PG 20:5_22:6

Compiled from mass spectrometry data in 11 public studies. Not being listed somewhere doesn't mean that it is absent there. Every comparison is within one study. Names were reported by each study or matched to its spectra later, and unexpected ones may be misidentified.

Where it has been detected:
• liver (Mus musculus) — 4 studies
• Angus cells (Canis lupus familiaris) — 1 study
• CMT27 cells (Canis lupus familiaris) — 1 study
• DH82 cells (Canis lupus familiaris) — 1 study
• Den-HSA cells (Canis lupus familiaris) — 1 study
• OS24 cells (Canis lupus familiaris) — 1 study
• RCC4 cells (Homo sapiens) — 1 study
• MCF10A cells (Homo sapiens) — 1 study
• adrenal gland (Mus musculus) — 1 study
• feces (Mus musculus) — 1 study
• kidney (Mus musculus) — 1 study
• small intestine (Mus musculus) — 1 study
• ear skin (Mus musculus) — 1 study
• lung airways (Mus musculus) — 1 study
• heart (Mus musculus) — 1 study
• liver tumor (Mus musculus) — 1 study
• optic tectum (Xenopus laevis) — 1 study

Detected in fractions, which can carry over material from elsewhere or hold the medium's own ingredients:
• heart, mitochondria (Mus musculus) — 1 study

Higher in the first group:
• ear skin of mice at 10 weeks of age | Spade vs wild type at 10 weeks | 3.9-fold (n=3)
• microdissected lung airways of adult male BALB/c mice | house dust mite sensitization vs saline, filtered air | 2.1-fold (n=8)

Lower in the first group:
• human MCF-10A mammary epithelial cells | omega-6/omega-3 ratio 10:1 vs 1:1 supplementation, in wild-type cells | 5.6-fold (n=5)
• human MCF-10A mammary epithelial cells | omega-6/omega-3 ratio 10:1 vs 1:1 supplementation, in PIK3CA H1047R/+ cells | 4.9-fold (n=5)